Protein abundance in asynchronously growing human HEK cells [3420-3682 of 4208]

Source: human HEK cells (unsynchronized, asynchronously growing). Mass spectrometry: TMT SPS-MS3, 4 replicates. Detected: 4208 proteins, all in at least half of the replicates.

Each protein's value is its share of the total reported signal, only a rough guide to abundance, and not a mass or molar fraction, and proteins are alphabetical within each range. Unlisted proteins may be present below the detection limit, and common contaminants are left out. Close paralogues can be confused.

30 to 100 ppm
ABT1 [Q9ULW3]; ACAD11 [Q709F0]; AHCYL1 [O43865]; ALAD [P13716]; APOE [P02649]; ARHGEF10 [O15013]; ASAP1 [Q9ULH1]; ATL2 [Q8NHH9]; BBS7 [Q8IWZ6]; BCAS3 [Q9H6U6]; BCKDK [O14874]; BIN3 [Q9NQY0]; C18orf32 [Q8TCD1]; CARMIL2 [Q6F5E8]; CAV1 [Q03135]; CCDC124 [Q96CT7]; CCDC22 [O60826].
CDC34 [P49427]; CEP78 [A0A2R8Y7A4]; CHCHD6 [J3QTA6]; CHID1 [Q9BWS9]; CNPY3 [Q9BT09]; CSNK2A2 [P19784]; CWC22 [Q9HCG8]; DAPK3 [O43293]; DDHD2 [O94830]; DUSP11 [O75319]; EHHADH [Q08426]; EHMT1 [Q9H9B1]; EPS15 [P42566]; ESRP1 [Q6NXG1]; EXOC8 [Q8IYI6]; EXOSC4 [Q9NPD3]; EZH2 [Q15910].
FHOD1 [Q9Y613]; GADD45GIP1 [Q8TAE8]; GALNT2 [Q10471]; GINS1 [Q14691]; GPC4 [O75487]; GPN3 [Q9UHW5]; HINT2 [Q9BX68]; HOMER3 [Q9NSC5]; IFT27 [Q9BW83]; INTS10 [Q9NVR2]; IRF2BP1 [Q8IU81]; KANK1 [Q14678]; KATNA1 [O75449]; KIFC1 [Q9BW19]; LRRFIP2 [Q9Y608]; M6PR [P20645]; MAPK13 [O15264].
METTL5 [B8ZZC8]; MFN1 [Q8IWA4]; MGAT5 [Q09328]; MRPL4 [X6RAY8]; MRPS16 [Q9Y3D3]; MT1F [P04733]; MTX3 [Q5HYI7]; NBN [O60934]; NCAPH2 [Q6IBW4]; NCDN [Q9UBB6]; NDUFB6 [O95139]; NMRAL1 [Q9HBL8]; NOP53 [Q9NZM5]; NSA2 [O95478]; NUBP2 [Q9Y5Y2]; OMA1 [Q96E52]; OTUD4 [Q01804].
PAAF1 [F5H0C4]; PAFAH1B2 [P68402]; PANX1 [Q96RD7]; PASK [Q96RG2]; PEX19 [P40855]; PHKG2 [J3KNN3]; PHLDB1 [Q86UU1]; POM121 [Q96HA1]; PPM1A [P35813]; PPP1R13L [Q8WUF5]; PPP4R3B [Q5MIZ7]; PROCR [Q9UNN8]; PSMF1 [Q92530]; PTRH2 [J3KQ48]; RAB1B [Q9H0U4]; RANBP6 [O60518]; RB1CC1 [Q8TDY2].
RGPD5 [Q99666]; RIN1 [Q13671]; RIPOR1 [Q6ZS17]; RNASEH2A [O75792]; RNGTT [O60942]; RSRC1 [Q96IZ7]; SCO1 [O75880]; SCYL2 [A0A0U1RQQ9]; SEH1L [Q96EE3]; SFMBT1 [Q9UHJ3]; SFSWAP [Q12872]; SINHCAF [Q9NP50]; SIX4 [Q9UIU6]; SKP2 [A0A0A0MTL5]; SLC27A1 [Q6PCB7]; SMAD4 [Q13485]; SMG8 [Q8ND04].
SNAPIN [O95295]; SNTB2 [Q13425]; SPAG7 [O75391]; SPO11 [Q9Y5K1]; SPRY4 [A0A0C4DFS6]; SRBD1 [Q8N5C6]; STX12 [Q86Y82]; TBCC [Q15814]; TBPL2 [Q6SJ96]; TDP1 [Q9NUW8]; TEAD1 [H0YE88]; THAP12 [O43422]; TIA1 [P31483]; TIMM21 [Q9BVV7]; TMEM65 [Q6PI78]; TNPO2 [O14787]; TNRC6B [Q9UPQ9].
TP53RK [Q96S44]; TPM1 [B7Z596]; TRIM4 [Q9C037]; TRMT112 [Q9UI30]; TTC17 [Q96AE7]; TYW5 [A2RUC4]; WIPF2 [Q8TF74]; YEATS2 [Q9ULM3]; YRDC [Q86U90]; ZCCHC8 [Q6NZY4]; ZDHHC20 [Q5W0Z9]; ZNHIT6 [Q9NWK9].

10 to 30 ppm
ACBD3 [Q9H3P7]; AP4E1 [Q9UPM8]; ARHGAP26 [Q9UNA1]; ASCC2 [Q9H1I8]; ATP6V1G1 [O75348]; ATP7A [Q04656]; BANF1 [O75531]; C1orf174 [Q8IYL3]; CAMSAP3 [Q9P1Y5]; CCDC43 [Q86WV7]; CDCA7L [Q96GN5]; CETN3 [E5RJF8]; CHCHD2 [Q9Y6H1]; CIAO1 [O76071]; COMMD2 [Q86X83]; CTBP1 [Q13363]; DBI [P07108]; DCK [D6RFG8]; DCTD [P32321].
DDX59 [Q5T1V6]; DHX34 [Q14147]; EDRF1 [Q3B7T1]; EMC4 [Q5J8M3]; ETHE1 [M0QXB5]; EVC2 [Q86UK5]; FDFT1 [A0A1W2PQ47]; FHIP1B [Q8N612]; FOCAD [Q5VW36]; FXR2 [P51116]; GCSH [P23434]; GGA2 [Q9UJY4]; GINS4 [Q9BRT9]; GLA [P06280]; GLDC [P23378]; GPALPP1 [Q8IXQ4]; GPATCH1 [Q9BRR8]; GSDMD [G3V1A6]; GSTA5 [Q7RTV2].
GTF2A1 [P52655]; GTF2B [Q00403]; GTPBP3 [Q969Y2]; HJURP [Q8NCD3]; HTT [P42858]; INSR [P06213]; KIF18A [Q8NI77]; KIF18B [Q86Y91]; V-SNARE coiled-coil homology domain-containing protein (L7N2F9); LIG4 [P49917]; LIMS1 [P48059]; MCM3AP [O60318]; MED7 [O43513]; MEX3C [Q5U5Q3]; MISP [Q8IVT2]; MRPL21 [Q7Z2W9]; MRPS28 [Q9Y2Q9]; MYO5B [Q9ULV0]; NCOA7 [Q8NI08].
NDUFAF1 [Q9Y375]; NDUFAF2 [Q8N183]; NDUFB11 [Q9NX14]; NPC1 [O15118]; NPEPL1 [Q8NDH3]; NPM3 [O75607]; NRBP1 [F8W6G1]; NSMCE1 [Q8WV22]; OSBPL11 [Q9BXB4]; PALD1 [Q9ULE6]; PARD3 [Q8TEW0]; PAWR [Q96IZ0]; PDF [Q9HBH1]; PDIA5 [Q14554]; PIR [O00625]; PLAU [P00749]; POGLUT2 [Q6UW63]; POLR3C [Q9BUI4]; PSMG3 [Q9BT73].
PTP4A1 [Q93096]; PTPN2 [P17706]; RAB5B [P61020]; RBIS [Q8N0T1]; REEP4 [Q9H6H4]; RIOK1 [Q9BRS2]; RMI1 [Q9H9A7]; RNF10 [Q8N5U6]; RNF149 [Q8NC42]; RPAP2 [Q8IXW5]; RPS10 [P46783]; RPS27 [P42677]; RPUSD3 [Q6P087]; RRAGC [Q9HB90]; SAP18 [O00422]; SBF1 [O95248]; SGO1 [Q5FBB7]; SHC1 [P29353]; SIRT1 [Q96EB6].
SLC12A4 [Q9UP95]; SLC12A5 [Q9H2X9]; SLC25A33 [Q9BSK2]; SPCS1 [Q9Y6A9]; SPG11 [Q96JI7]; SRFBP1 [Q8NEF9]; STBD1 [O95210]; SUOX [P51687]; TACC1 [O75410]; TBC1D23 [Q9NUY8]; TBCK [Q8TEA7]; TDRD7 [Q8NHU6]; TEX30 [Q5JUR7]; THOC6 [Q86W42]; TJAP1 [Q5JTD0]; TOMM20 [Q15388]; TOP3B [O95985]; TRA2A [Q13595]; TRAF2 [Q12933].
TRAPPC6B [Q86SZ2]; TRAPPC8 [Q9Y2L5]; TRAPPC9 [Q96Q05]; TSEN54 [Q7Z6J9]; UBXN6 [Q9BZV1]; USP4 [Q13107]; USP8 [P40818]; VAV2 [P52735]; VPS45 [A0A2R8YD95]; VPS50 [Q96JG6]; WDCP [Q9H6R7]; WDR76 [Q9H967]; XPNPEP3 [Q9NQH7]; ZCCHC4 [Q9H5U6]; ZCCHC7 [Q8N3Z6]; ZFP91 [Q96JP5]; ZNF512 [Q96ME7]; ZNRD2 [O60232].